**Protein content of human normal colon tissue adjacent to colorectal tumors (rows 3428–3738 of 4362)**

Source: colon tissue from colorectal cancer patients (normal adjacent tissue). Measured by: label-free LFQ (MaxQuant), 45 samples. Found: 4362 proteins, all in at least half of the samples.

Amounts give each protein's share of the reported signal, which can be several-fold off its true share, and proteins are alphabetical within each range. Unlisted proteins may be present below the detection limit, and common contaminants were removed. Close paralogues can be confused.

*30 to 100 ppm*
P2X purinoceptor 4 (P2RX4) [Q99571]; Serine/threonine-protein phosphatase 2A 56 kDa regulatory subunit alpha isoform (PPP2R5A) [Q15172]; Vacuolar protein sorting-associated protein 45 (VPS45) [Q9NRW7].

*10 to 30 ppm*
Acetoacetyl-CoA synthetase (AACS) [Q86V21]; Alanyl-tRNA editing protein Aarsd1 (AARSD1) [Q9BTE6]; Acyl-CoA-binding domain-containing protein 5 (ACBD5) [Q5T8D3]; Acylphosphatase-1 (ACYP1) [P07311]; Acireductone dioxygenase (ADI1) [Q9BV57]; Protein argonaute-1 (AGO1) [Q9UL18]; A-kinase anchor protein 1, mitochondrial (AKAP1) [Q92667]; Aldo-keto reductase family 1 member C2 (AKR1C2) [P52895]; Mitochondrial 10-formyltetrahydrofolate dehydrogenase (ALDH1L2) [Q3SY69]; GDP-Man:Man(3)GlcNAc(2)-PP-Dol alpha-1,2-mannosyltransferase (ALG11) [Q2TAA5]; Ankyrin repeat and MYND domain-containing protein 2 (ANKMY2) [Q8IV38]; Anthrax toxin receptor 2 (ANTXR2) [P58335]; ADP-ribosylation factor GTPase-activating protein 1 (ARFGAP1) [Q8N6T3]; Rho GTPase-activating protein 4 (ARHGAP4) [P98171]; E3 ubiquitin-protein ligase ARIH1 (ARIH1) [Q9Y4X5]; Armadillo repeat-containing protein 1 (ARMC1) [Q9NVT9]; Armadillo repeat-containing X-linked protein 3 (ARMCX3) [Q9UH62]; Armadillo-like helical domain-containing protein 3 (ARMH3) [Q5T2E6]; Activating signal cointegrator 1 complex subunit 3 (ASCC3) [Q8N3C0].
Aspartoacylase (ASPA) [P45381]; Cysteine protease ATG4B (ATG4B) [Q9Y4P1]; Autophagy protein 5 (ATG5) [Q9H1Y0]; Lipid droplet-regulating VLDL assembly factor AUP1 (AUP1) [Q9Y679]; UDP-GlcNAc:betaGal beta-1,3-N-acetylglucosaminyltransferase 7 (B3GNT7) [Q8NFL0]; Beta-1,4-galactosyltransferase 1 (B4GALT1) [P15291]; BRISC and BRCA1-A complex member 1 (BABAM1) [Q9NWV8]; BPTF-associated chromatin complex component 1 (BACC1) [Q8IXM2]; BAG family molecular chaperone regulator 1 (BAG1) [Q99933]; Tyrosine-protein kinase BAZ1B (BAZ1B) [Q9UIG0]; Serine hydrolase BPHL (BPHL) [Q86WA6]; BSD domain-containing protein 1 (BSDC1) [Q9NW68]; UPF0598 protein C8orf82 (C8orf82) [Q6P1X6]; Carbonic anhydrase 7 (CA7) [P43166]; Adenylyl cyclase-associated protein 2 (CAP2) [P40123]; Calpain-9 (CAPN9) [O14815]; Caspase-10 (CASP10) [Q92851]; Core-binding factor subunit beta (CBFB) [Q13951]; CD109 antigen (CD109) [Q6YHK3].
Cadherin-related family member 5 (CDHR5) [Q9HBB8]; Cyclin-dependent kinase 11A (CDK11A) [Q9UQ88]; Chymotrypsin-like elastase family member 2A (CELA2A) [P08217]; CUGBP Elav-like family member 1 (CELF1) [Q92879]; Ceramide transfer protein (CERT1) [Q9Y5P4]; Centrin-2 (CETN2) [P41208]; Chromosome alignment-maintaining phosphoprotein 1 (CHAMP1) [Q96JM3]; Mitochondrial intermembrane space import and assembly protein 40 (CHCHD4) [Q8N4Q1]; Protein cholesin (CHLSN) [Q9BRJ6]; Calcineurin B homologous protein 2 (CHP2) [O43745]; Carbohydrate sulfotransferase 5 (CHST5) [Q9GZS9]; Cytosolic iron-sulfur assembly component 2A (CIAO2A) [Q9H5X1]; CAP-Gly domain-containing linker protein 1 (CLIP1) [P30622]; Cytochrome c oxidase assembly factor 6 homolog (COA6) [Q5JTJ3]; COMM domain-containing protein 10 (COMMD10) [Q9Y6G5]; Catechol O-methyltransferase domain-containing protein 1 (COMTD1) [Q86VU5]; Coatomer subunit gamma-2 (COPG2) [Q9UBF2]; Ubiquinone biosynthesis monooxygenase COQ6, mitochondrial (COQ6) [Q9Y2Z9]; Copine-2 (CPNE2) [Q96FN4].
Cellular retinoic acid-binding protein 1 (CRABP1) [P29762]; Dihydropyrimidinase-related protein 1 (CRMP1) [Q14194]; Crooked neck-like protein 1 (CRNKL1) [Q9BZJ0]; Cysteine and glycine-rich protein 2 (CSRP2) [Q16527]; Cleavage stimulation factor subunit 2 (CSTF2) [P33240]; Protein CASP (CUX1) [Q13948]; CWF19-like protein 1 (CWF19L1) [Q69YN2]; DDB1- and CUL4-associated factor 7 (DCAF7) [P61962]; Dephospho-CoA kinase domain-containing protein (DCAKD) [Q8WVC6]; Dynactin subunit 6 (DCTN6) [O00399]; DENN domain-containing protein 4C (DENND4C) [Q5VZ89]; Deoxyguanosine kinase, mitochondrial (DGUOK) [Q16854]; Dihydroorotate dehydrogenase (quinone), mitochondrial (DHODH) [Q02127]; ATP-dependent RNA helicase DHX29 (DHX29) [Q7Z478]; Pre-mRNA-splicing factor ATP-dependent RNA helicase PRP16 (DHX38) [Q92620]; ATP synthase subunit s, mitochondrial (DMAC2L) [Q99766]; DnaJ homolog subfamily C member 1 (DNAJC1) [Q96KC8]; DnaJ homolog subfamily C member 7 (DNAJC7) [Q99615]; Dipeptidyl peptidase 9 (DPP9) [Q86TI2].
E3 ubiquitin-protein ligase DTX3L (DTX3L) [Q8TDB6]; Dual oxidase 2 (DUOX2) [Q9NRD8]; Enoyl-CoA hydratase domain-containing protein 2, mitochondrial (ECHDC2) [Q86YB7]; EGF-containing fibulin-like extracellular matrix protein 2 (EFEMP2) [O95967]; Translation initiation factor eIF2B subunit delta (EIF2B4) [Q9UI10]; Eukaryotic translation initiation factor 4 gamma 3 (EIF4G3) [O43432]; EARP and GARP complex-interacting protein 1 (EIPR1) [Q53HC9]; Zinc phosphodiesterase ELAC protein 2 (ELAC2) [Q9BQ52]; ER membrane protein complex subunit 8 (EMC8) [O43402]; Echinoderm microtubule-associated protein-like 3 (EML3) [Q32P44]; Band 4.1-like protein 4B (EPB41L4B) [Q9H329]; Ergosterol biosynthetic protein 28 homolog (ERG28) [Q9UKR5]; ERI1 exoribonuclease 3 (ERI3) [O43414]; Serine/threonine-protein kinase/endoribonuclease IRE2 (ERN2) [Q76MJ5]; Exocyst complex component 5 (EXOC5) [O00471]; Exocyst complex component 8 (EXOC8) [Q8IYI6]; Exosome complex component RRP4 (EXOSC2) [Q13868]; Fatty acid-binding protein, heart (FABP3) [P05413]; Protein FAM114A2 (FAM114A2) [Q9NRY5].
Protein FAM50A (FAM50A) [Q14320]; Fibulin-5 (FBLN5) [Q9UBX5]; Peptidyl-prolyl cis-trans isomerase FKBP10 (FKBP10) [Q96AY3]; Peptidyl-prolyl cis-trans isomerase FKBP8 (FKBP8) [Q14318]; FAD synthase (FLAD1) [Q8NFF5]; Formin-like protein 2 (FMNL2) [Q96PY5]; Frataxin, mitochondrial (FXN) [Q16595]; Galactocerebrosidase (GALC) [P54803]; N-acetylgalactosamine-6-sulfatase (GALNS) [P34059]; GTP cyclohydrolase 1 feedback regulatory protein (GCHFR) [P30047]; Gem-associated protein 5 (GEMIN5) [Q8TEQ6]; GRB10-interacting GYF protein 2 (GIGYF2) [Q6Y7W6]; ARF GTPase-activating protein GIT2 (GIT2) [Q14161]; Guanine nucleotide-binding protein-like 1 (GNL1) [P36915]; Dihydroxyacetone phosphate acyltransferase (GNPAT) [O15228]; Glucosamine-6-phosphate deaminase 2 (GNPDA2) [Q8TDQ7]; EKC/KEOPS complex subunit GON7 (GON7) [Q9BXV9]; Glypican-1 (GPC1) [P35052]; Glypican-6 (GPC6) [Q9Y625].
GSK3B-interacting protein (GSKIP) [Q9P0R6]; Glutathione S-transferase A1 (GSTA1) [P08263]; General transcription factor IIF subunit 1 (GTF2F1) [P35269]; General transcription factor IIF subunit 2 (GTF2F2) [P13984]; 5'-deoxynucleotidase HDDC2 (HDDC2) [Q7Z4H3]; HEAT repeat-containing protein 5B (HEATR5B) [Q9P2D3]; Homogentisate 1,2-dioxygenase (HGD) [Q93099]; Huntingtin-interacting protein 1 (HIP1) [O00291]; HLA class II histocompatibility antigen, DM alpha chain (HLA-DMA) [P28067]; Putative HLA class I histocompatibility antigen, alpha chain H (HLA-H) [P01893]; Heat shock 70 kDa protein 13 (HSPA13) [P48723]; Heat shock 70 kDa protein 14 (HSPA14) [Q0VDF9]; Hsp70-binding protein 1 (HSPBP1) [Q9NZL4]; Putative hydroxypyruvate isomerase (HYI) [Q5T013]; Alpha-L-iduronidase (IDUA) [P35475]; Intraflagellar transport protein 27 homolog (IFT27) [Q9BW83]; Immunoglobulin lambda variable 6-57 (IGLV6-57) [P01721]; Importin-11 (IPO11) [Q9UI26]; Interferon regulatory factor 3 (IRF3) [Q14653].
T-cell immunomodulatory protein (ITFG1) [Q8TB96]; Integrin beta-5 (ITGB5) [P18084]; Inter-alpha-trypsin inhibitor heavy chain H3 (ITIH3) [Q06033]; Inositol-tetrakisphosphate 1-kinase (ITPK1) [Q13572]; Inositol 1,4,5-trisphosphate-gated calcium channel ITPR2 (ITPR2) [Q14571]; Intersectin-2 (ITSN2) [Q9NZM3]; Lysine-specific histone demethylase 1A (KDM1A) [O60341]; Plasma kallikrein (KLKB1) [P03952]; Left-right determination factor 1 (LEFTY1) [O75610]; Galectin-related protein (LGALSL) [Q3ZCW2]; Leukocyte immunoglobulin-like receptor subfamily B member 5 (LILRB5) [O75023]; VIP36-like protein (LMAN2L) [Q9H0V9]; Lysophospholipid acyltransferase LPCAT4 (LPCAT4) [Q643R3]; Leucine-rich repeat-containing protein 40 (LRRC40) [Q9H9A6]; Leucine-rich repeat flightless-interacting protein 2 (LRRFIP2) [Q9Y608]; U6 snRNA-associated Sm-like protein LSm1 (LSM1) [O15116]; Protein LSM14 homolog A (LSM14A) [Q8ND56]; Latent-transforming growth factor beta-binding protein 4 (LTBP4) [Q8N2S1]; E3 ubiquitin-protein ligase listerin (LTN1) [O94822].
Microtubule-associated protein 1 light chain 3 beta 2 (MAP1LC3B2/MAP1LC3B/MAP1LC3A) [A6NCE7]; Dual specificity mitogen-activated protein kinase kinase 3 (MAP2K3) [P46734]; Mitogen-activated protein kinase 9 (MAPK9) [P45984]; MAP kinase-activated protein kinase 2 (MAPKAPK2) [P49137]; Protein MEMO1 (MEMO1) [Q9Y316]; Alpha-1,3-mannosyl-glycoprotein 2-beta-N-acetylglucosaminyltransferase (MGAT1) [P26572]; Calcium uptake protein 1, mitochondrial (MICU1) [Q9BPX6]; Calcium uptake protein 2, mitochondrial (MICU2) [Q8IYU8]; Helicase MOV-10 (MOV10) [Q9HCE1]; Large ribosomal subunit protein mL40 (MRPL40) [Q9NQ50]; Large ribosomal subunit protein uL29m (MRPL47) [Q9HD33]; Large ribosomal subunit protein mL53 (MRPL53) [Q96EL3]; Large ribosomal subunit protein mL54 (MRPL54) [Q6P161]; Small ribosomal subunit protein uS14m (MRPS14) [O60783]; Small ribosomal subunit protein mS40 (MRPS18B) [Q9Y676]; Small ribosomal subunit protein bS1m (MRPS28) [Q9Y2Q9]; mRNA turnover protein 4 homolog (MRTO4) [Q9UKD2]; NADH-ubiquinone oxidoreductase chain 1 (MT-ND1) [P03886]; Mitochondrial amidoxime-reducing component 1 (MTARC1) [Q5VT66].
5-formyltetrahydrofolate cyclo-ligase (MTHFS) [P49914]; Translation initiation factor IF-2, mitochondrial (MTIF2) [P46199]; Unconventional myosin-IXb (MYO9B) [Q13459]; RNA cytidine acetyltransferase (NAT10) [Q9H0A0]; Nucleoporin NDC1 (NDC1) [Q9BTX1]; Negative elongation factor B (NELFB) [Q8WX92]; Nexilin (NEXN) [Q0ZGT2]; H/ACA ribonucleoprotein complex subunit 2 (NHP2) [Q9NX24]; Notchless protein homolog 1 (NLE1) [Q9NVX2]; Neurolysin, mitochondrial (NLN) [Q9BYT8]; NmrA-like family domain-containing protein 1 (NMRAL1) [Q9HBL8]; 28S rRNA (cytosine(4447)-C(5))-methyltransferase (NOP2) [P46087]; Ribosyldihydronicotinamide dehydrogenase [quinone] (NQO2) [P16083]; Iron-sulfur cluster transfer protein NUBPL (NUBPL) [Q8TB37]; Tudor-interacting repair regulator protein (NUDT16L1) [Q9BRJ7]; Nucleoporin NUP35 (NUP35) [Q8NFH5]; Nucleoporin Nup43 (NUP43) [Q8NFH3]; NXPE family member 4 (NXPE4) [Q6UWF7]; Protein odr-4 homolog (ODR4) [Q5SWX8].
Protein O-GlcNAcase (OGA) [O60502]; UDP-N-acetylglucosamine--peptide N-acetylglucosaminyltransferase 110 kDa subunit (OGT) [O15294]; Metalloendopeptidase OMA1, mitochondrial (OMA1) [Q96E52]; Esterase OVCA2 (OVCA2) [Q8WZ82]; Platelet-activating factor acetylhydrolase 2, cytoplasmic (PAFAH2) [Q99487]; PALM2-AKAP2 fusion protein (PALM2AKAP2) [Q9Y2D5]; Probable proline--tRNA ligase, mitochondrial (PARS2) [Q7L3T8]; Procollagen C-endopeptidase enhancer 1 (PCOLCE) [Q15113]; Protein RRP5 homolog (PDCD11) [Q14690]; PDZ and LIM domain protein 4 (PDLIM4) [P50479]; Pescadillo homolog (PES1) [O00541]; Peroxisomal biogenesis factor 19 (PEX19) [P40855]; Geranylgeranyl transferase type-1 subunit beta (PGGT1B) [P53609]; Phosphorylase b kinase regulatory subunit beta (PHKB) [Q93100]; GPI-anchor transamidase (PIGK) [Q92643]; Pirin (PIR) [O00625]; 1-phosphatidylinositol 4,5-bisphosphate phosphodiesterase beta-4 (PLCB4) [Q15147]; Pleckstrin homology domain-containing family O member 2 (PLEKHO2) [Q8TD55]; Xaa-Arg dipeptidase (PM20D2) [Q8IYS1].
Polymerase delta-interacting protein 2 (POLDIP2) [Q9Y2S7]; Amidophosphoribosyltransferase (PPAT) [Q06203]; Liprin-beta-1 (PPFIBP1) [Q86W92]; E3 ubiquitin-protein ligase PPP1R11 (PPP1R11) [O60927]; Protein phosphatase 1 regulatory subunit 21 (PPP1R21) [Q6ZMI0]; Neurabin-2 (PPP1R9B) [Q96SB3]; Serine/threonine-protein phosphatase 4 regulatory subunit 1 (PPP4R1) [Q8TF05]; Serine/threonine-protein phosphatase 4 regulatory subunit 3A (PPP4R3A) [Q6IN85]; Serine/threonine-protein phosphatase 6 regulatory subunit 2 (PPP6R2) [O75170]; U4/U6 small nuclear ribonucleoprotein Prp4 (PRPF4) [O43172]; Myeloblastin (PRTN3) [P24158]; Prostaglandin reductase 3 (PTGR3) [Q8N4Q0]; Focal adhesion kinase 1 (PTK2) [Q05397]; Inactive tyrosine-protein kinase 7 (PTK7) [Q13308]; Receptor-type tyrosine-protein phosphatase kappa (PTPRK) [Q15262]; Peptidyl-tRNA hydrolase 2, mitochondrial (PTRH2) [Q9Y3E5]; Pseudouridylate synthase 1 homolog (PUS1) [Q9Y606]; Ras-related protein Rab-27B (RAB27B) [O00194]; Rab3 GTPase-activating protein catalytic subunit (RAB3GAP1) [Q15042].
Rab GTPase-binding effector protein 1 (RABEP1) [Q15276]; Retinoblastoma-binding protein 5 (RBBP5) [Q15291]; Splicing factor 45 (RBM17) [Q96I25]; RNA-binding protein 42 (RBM42) [Q9BTD8]; Retinol dehydrogenase 14 (RDH14) [Q9HBH5]; RalBP1-associated Eps domain-containing protein 1 (REPS1) [Q96D71]; Replication factor C subunit 5 (RFC5) [P40937]; Regulator of microtubule dynamics protein 3 (RMDN3) [Q96TC7]; Rho-associated protein kinase 1 (ROCK1) [Q13464]; Ras-related GTP-binding protein A (RRAGA/RRAGB) [Q7L523]; RUS family member 1 (RUSF1) [Q96GQ5]; RWD domain-containing protein 1 (RWDD1) [Q9H446]; Sodium channel protein type 7 subunit alpha (SCN7A) [Q01118]; Syndecan-4 (SDC4) [P31431]; Syntenin-1 (SDCBP) [O00560]; Protein adenylyltransferase SelO, mitochondrial (SELENOO) [Q9BVL4]; Selenoprotein S (SELENOS) [Q9BQE4]; Selenide, water dikinase 2 (SEPHS2) [Q99611]; Serpin B8 (SERPINB8) [P50452].
Actin-histidine N-methyltransferase (SETD3) [Q86TU7]; Single Ig IL-1-related receptor (SIGIRR) [Q6IA17]; Sialoadhesin (SIGLEC1) [Q9BZZ2]; Sigma non-opioid intracellular receptor 1 (SIGMAR1) [Q99720]; Mitochondrial ornithine transporter 1 (SLC25A15) [Q9Y619]; Mitochondrial glutathione transporter SLC25A40 (SLC25A40) [Q8TBP6]; Proton-coupled zinc antiporter SLC30A1 (SLC30A1) [Q9Y6M5]; Zinc transporter ZIP11 (SLC39A11) [Q8N1S5]; Sodium/hydrogen exchanger 1 (SLC9A1) [P19634]; Structural maintenance of chromosomes protein 2 (SMC2) [O95347]; Beta-1-syntrophin (SNTB1) [Q13884]; Sorting nexin-18 (SNX18) [Q96RF0]; Sorting nexin-7 (SNX7) [Q9UNH6]; Nuclear autoantigen Sp-100 (SP100) [P23497]; Cytospin-B (SPECC1) [Q5M775]; Steroid receptor RNA activator 1 (SRA1) [Q9HD15]; RNA polymerase II subunit A C-terminal domain phosphatase SSU72 (SSU72) [Q9NP77]; Serine/threonine-protein kinase 38 (STK38) [Q15208]; Synemin (SYNM) [O15061].
Threonine--tRNA ligase, mitochondrial (TARS2) [Q9BW92]; TBC1 domain family member 4 (TBC1D4) [O60343]; Tubulin-specific chaperone E (TBCE) [Q15813]; Serine/threonine-protein kinase TBK1 (TBK1) [Q9UHD2]; Treacle protein (TCOF1) [Q13428]; Alpha-globin transcription factor CP2 (TFCP2) [Q12800]; Peroxynitrite isomerase THAP4 (THAP4) [Q8WY91]; Protein THEMIS2 (THEMIS2) [Q5TEJ8]; THO complex subunit 3 (THOC3) [Q96J01]; THO complex subunit 6 (THOC6) [Q86W42]; Transmembrane protein 120A (TMEM120A) [Q9BXJ8]; Transmembrane protein 126A (TMEM126A) [Q9H061]; Transmembrane protein 87A (TMEM87A) [Q8NBN3]; Sigma intracellular receptor 2 (TMEM97) [Q5BJF2]; Trimethyllysine dioxygenase, mitochondrial (TMLHE) [Q9NVH6]; Torsin-1B (TOR1B) [O14657]; TP53-binding protein 1 (TP53BP1) [Q12888]; Trafficking protein particle complex subunit 4 (TRAPPC4) [Q9Y296]; Tripartite motif-containing protein 2 (TRIM2) [Q9C040].
E3 ubiquitin-protein ligase TRIM33 (TRIM33) [Q9UPN9]; E3 ubiquitin-protein ligase TRIM47 (TRIM47) [Q96LD4]; Pre-rRNA-processing protein TSR1 homolog (TSR1) [Q2NL82]; Ubiquitin-associated protein 2-like (UBAP2L) [Q14157]; Ubiquitin-protein ligase E3A (UBE3A) [Q05086]; Ubiquitin-like protein 3 (UBL3) [O95164]; Ubiquitin-like domain-containing CTD phosphatase 1 (UBLCP1) [Q8WVY7]; UBX domain-containing protein 7 (UBXN7) [O94888]; Protein unc-93 homolog B1 (UNC93B1) [Q9H1C4]; Ubiquitin-related modifier 1 (URM1) [Q9BTM9]; Uroporphyrinogen decarboxylase (UROD) [P06132]; U3 small nucleolar RNA-associated protein 4 homolog (UTP4) [Q969X6]; Deubiquitinating protein VCPIP1 (VCPIP1) [Q96JH7]; Vacuolar protein sorting-associated protein 11 homolog (VPS11) [Q9H270]; Vacuolar protein sorting-associated protein 26C (VPS26C) [O14972]; VPS35 endosomal protein-sorting factor-like (VPS35L) [Q7Z3J2]; WASH complex subunit 2A (WASHC2A) [Q641Q2]; WD repeat-containing protein 13 (WDR13) [Q9H1Z4]; WD repeat-containing protein 36 (WDR36) [Q8NI36].
Pre-mRNA-splicing factor SYF1 (XAB2) [Q9HCS7]; Xylulose kinase (XYLB) [O75191]; Tyrosine--tRNA ligase, mitochondrial (YARS2) [Q9Y2Z4]; ATP-dependent zinc metalloprotease YME1L1 (YME1L1) [Q96TA2].